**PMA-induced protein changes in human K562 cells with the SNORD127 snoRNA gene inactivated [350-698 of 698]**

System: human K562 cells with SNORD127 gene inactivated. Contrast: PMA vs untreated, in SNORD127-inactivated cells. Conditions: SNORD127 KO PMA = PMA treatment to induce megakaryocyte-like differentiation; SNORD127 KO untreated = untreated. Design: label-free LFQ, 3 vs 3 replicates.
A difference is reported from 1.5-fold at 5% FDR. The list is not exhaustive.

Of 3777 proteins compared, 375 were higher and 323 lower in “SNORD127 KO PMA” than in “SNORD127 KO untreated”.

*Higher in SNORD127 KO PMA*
• ACADSB  1.9x
• TOM1  1.9x
• VPS39  1.9x
• CHTOP  1.9x
• PLSCR1  1.9x
• YPEL5  1.9x
• SUN2  1.9x
• KDM5B  1.9x
• GNS  1.9x
• ETFA  1.9x
• ETFB  1.9x
• SLC25A22  1.9x
• PLEC  1.9x
• CBL  1.9x
• ARMC10  1.9x
• PHGDH  1.9x
• EEF1A2  1.9x
• NDUFB9  1.9x
• CYC1  1.9x
• ANXA6  1.9x
• TKFC  1.8x
• S100P  1.8x
• PRDX6  1.8x
• MRPL15  1.8x
• SDHA  1.8x
• NUB1  1.8x
• BCAT2  1.8x
• SNCG  1.8x
• TMEM263  1.8x
• NDUFA9  1.8x
• MRPS14  1.8x
• STAT2  1.8x
• PRCP  1.8x
• SOD2  1.8x
• UQCRC2  1.8x
• ARL15  1.8x
• MRPL44  1.8x
• GLB1  1.8x
• PDHX  1.8x
• NDUFS3  1.8x
• FLOT1  1.8x
• TST  1.8x
• NDUFS2  1.8x
• NDUFS4  1.8x
• PTK2B  1.8x
• RARS2  1.8x
• SURF4  1.8x
• HCLS1  1.8x
• SLC25A15  1.8x
• NISCH  1.8x
• MGST3  1.8x
• NDUFS8  1.8x
• TOR4A  1.8x
• ECHS1  1.8x
• LIMS1  1.8x
• RAB13  1.8x
• MYL12A/MYL12B/MYL9  1.8x
• LAMTOR3  1.8x
• MACROH2A1  1.8x
• TP53BP1  1.8x
• TMBIM6  1.8x
• CSTF3  1.7x
• COMT  1.7x
• MTCH1  1.7x
• GUSB  1.7x
• ALDOC  1.7x
• SLC25A24  1.7x
• OGDH  1.7x
• NAGA  1.7x
• SLC27A2  1.7x
• PTGES2  1.7x
• NDUFS6  1.7x
• SEC23A  1.7x
• CAPN2  1.7x
• FASTKD1  1.7x
• PBXIP1  1.7x
• OXSM  1.7x
• CTSH  1.7x
• TMEM126A  1.7x
• GALE  1.7x
• TMEM14C  1.7x
• GDI1  1.7x
• ETFDH  1.7x
• NDUFS1  1.7x
• GOLGA2  1.7x
• TERF2  1.7x
• TERF2IP  1.7x
• NPC1  1.7x
• SUCLG2  1.7x
• GOLGA5  1.7x
• DRAP1  1.7x
• HADHB  1.7x
• TASOR  1.7x
• FTL  1.7x
• FRRS1  1.7x
• RNF213  1.7x
• ACO2  1.7x
• TARS2  1.7x
• TGM2  1.7x
• PRKAR1B  1.7x
• HAGH  1.7x
• ANO6  1.7x
• P4HA1  1.7x
• ERLEC1  1.7x
• TRNT1  1.7x
• CAP1  1.7x
• GLUD2  1.7x
• KIF2A  1.7x
• AMPD2  1.7x
• H2AZ2/H2AZ1  1.7x
• HEXB  1.7x
• LAMTOR1  1.7x
• HADHA  1.7x
• HIBCH  1.7x
• TXN2  1.7x
• ACOT9  1.7x
• TOLLIP  1.6x
• FUCA2  1.6x
• TLN1  1.6x
• RALA  1.6x
• UQCRFS1/UQCRFS1P1  1.6x
• FAHD2A  1.6x
• FLOT2  1.6x
• GALK1  1.6x
• SGPL1  1.6x
• RALB  1.6x
• TRIM25  1.6x
• DHRS2  1.6x
• STX4  1.6x
• NDUFV1  1.6x
• CTBP1  1.6x
• ABCB7  1.6x
• SLC25A12  1.6x
• FERMT3  1.6x
• MYL6  1.6x
• MTFP1  1.6x
• VPS18  1.6x
• PDCD4  1.6x
• TAMM41  1.6x
• SERPINB1  1.6x
• EML3  1.6x
• SLC25A20  1.6x
• HIBADH  1.6x
• VCP  1.6x
• ACSL4  1.6x
• TRPV2  1.6x
• ATP7A  1.6x
• SFXN1  1.6x
• NUCB2  1.6x
• MRPS35  1.6x
• DHRS11  1.6x
• SLC2A3/SLC2A14  1.6x
• COQ8A  1.6x
• CTSD  1.6x
• LEMD2  1.6x
• VPS45  1.6x
• MICOS13  1.6x
• PDHA1  1.6x
• MTHFR  1.6x
• PSMD10  1.6x
• CELF2  1.6x
• TOMM70  1.6x
• HTRA2  1.6x
• GBE1  1.6x
• FAM83A  1.6x
• MRPL50  1.6x
• RIC8A  1.6x
• AGPAT1  1.6x
• BTF3L4  1.6x
• MOGS  1.5x
• LIAS  1.5x
• ERMP1  1.5x
• EIF4G3  1.5x
• NIBAN1  1.5x
• PCYOX1L  1.5x
• EHD1  1.5x
• DLST  1.5x
• SLC25A4  1.5x
• NHP2  1.5x
• TRAM1  1.5x
• THNSL1  1.5x
• CMAS  1.5x
• COPG1  1.5x
• HADH  1.5x
• XPC  1.5x
• ALDH5A1  1.5x
• PCK2  1.5x
• PHB2  1.5x
• TMEM43  1.5x
• CD63  1.5x
• PARS2  1.5x
• CS  1.5x
• DARS2  1.5x
• RAP2B  1.5x
• RHOT2  1.5x
• IBA57  1.5x
• CDK5  1.5x
• TUBB2A  1.5x
• IDH3A  1.5x
• BCL2L13  1.5x

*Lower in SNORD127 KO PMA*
• MDN1  1.7x
• PRRC2C  1.7x
• OGT  1.7x
• HSPA6  1.7x
• ATL2  1.7x
• POLA1  1.7x
• PPAN  1.7x
• LSG1  1.7x
• ADD2  1.7x
• HSPA8  1.7x
• ABCD3  1.7x
• EIF4G1  1.7x
• NOSIP  1.7x
• FDFT1  1.7x
• NSUN6  1.7x
• MAX  1.7x
• NLE1  1.7x
• FABP5  1.7x
• PUM1  1.7x
• PHACTR4  1.7x
• FKBP4  1.7x
• GART  1.7x
• EIF5  1.7x
• RPS27  1.7x
• HSD17B4  1.7x
• CCNB1  1.7x
• EEF2  1.6x
• IRGQ  1.6x
• MSH2  1.6x
• TPX2  1.6x
• PRPS2  1.6x
• ROMO1  1.6x
• PSME3IP1  1.6x
• CDKAL1  1.6x
• ANKRD17  1.6x
• IPO8  1.6x
• SMARCAD1  1.6x
• PPP2R1B  1.6x
• MLH1  1.6x
• CBFA2T3  1.6x
• GYG1  1.6x
• ELOA  1.6x
• BIRC6  1.6x
• CARM1  1.6x
• CACYBP  1.6x
• ADD1  1.6x
• ACOT7  1.6x
• SDF2L1  1.6x
• YRDC  1.6x
• RPL27A  1.6x
• NMD3  1.6x
• PRMT1  1.6x
• WDR74  1.6x
• AARSD1  1.6x
• PKMYT1  1.6x
• TMA16  1.6x
• FAU  1.6x
• GSPT1  1.6x
• DCAF16  1.6x
• EIF2A  1.6x
• CNOT3  1.6x
• POLD1  1.6x
• CLASP2  1.6x
• RPAP3  1.6x
• HERC1  1.6x
• GRSF1  1.6x
• ANK1  1.6x
• PWP1  1.6x
• CIAO1  1.6x
• PCM1  1.6x
• DDX19A  1.6x
• POLR1A  1.6x
• ZNF598  1.6x
• GSK3A  1.6x
• MSH6  1.6x
• LLPH  1.6x
• POLR1B  1.6x
• EIF3C/EIF3CL  1.6x
• CKAP5  1.6x
• WDR36  1.6x
• CSK  1.6x
• TRAF2  1.6x
• CHAF1A  1.6x
• UBE2E3/UBE2E2  1.6x
• CEP170  1.6x
• EIF3A  1.6x
• GTF3C5  1.6x
• NR2C2AP  1.6x
• EHMT1  1.6x
• ARMC6  1.6x
• HBS1L  1.6x
• AHSA1  1.6x
• MRI1  1.6x
• RPS24  1.6x
• SSX1  1.6x
• NEMF  1.6x
• ISOC1  1.6x
• CLASP1  1.6x
• GPN1  1.6x
• ATG3  1.6x
• PWP2  1.6x
• RPL18  1.6x
• ELP3  1.6x
• HTATSF1  1.6x
• ANKHD1  1.6x
• IMPDH1  1.6x
• ELOVL5  1.6x
• DDX3X  1.6x
• SERBP1  1.5x
• RPS8  1.5x
• SMG7  1.5x
• LDHB  1.5x
• NLRP2  1.5x
• NACA  1.5x
• EEF1G  1.5x
• EIF5B  1.5x
• PABPC1  1.5x
• GFM1  1.5x
• ETF1  1.5x
• PKP3  1.5x
• NIFK  1.5x
• CHAC2  1.5x
• PRMT5  1.5x
• UBE4B  1.5x
• TBL3  1.5x
• RPS14  1.5x
• EPB41L2  1.5x
• OGFOD1  1.5x
• CAVIN2  1.5x
• PIK3R1  1.5x
• BOP1  1.5x
• MAD2L1  1.5x
• CTU2  1.5x
• TRIP13  1.5x
• RRP1B  1.5x
• METTL13  1.5x
• DNAAF5  1.5x
• TJP1  1.5x
• MTHFD1  1.5x
• HSPA4L  1.5x
• HELZ  1.5x
• TDP2  1.5x
• HSPB1  1.5x
• TAB1  1.5x
• QTRT1  1.5x
• SLAIN2  1.5x
• MARCKSL1  1.5x
• RFC1  1.5x
• EIF2B3  1.5x